**Equus caballus EXOC1 exocyst complex component 1**

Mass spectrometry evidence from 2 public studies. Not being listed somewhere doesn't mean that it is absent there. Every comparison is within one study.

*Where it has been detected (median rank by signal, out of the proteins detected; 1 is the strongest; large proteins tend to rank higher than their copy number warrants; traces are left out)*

  right ventricle — rank 2300 of 4600 (1 study)
  right atrium — rank 2400 of 4800 (1 study)
  left atrium — rank 2400 of 4500 (1 study)
  left ventricle — rank 2500 of 4500 (1 study)
  deep digital flexor tendon — rank 2700 of 3900 (1 study)
  superficial digital flexor tendon — rank 2900 of 4600 (1 study)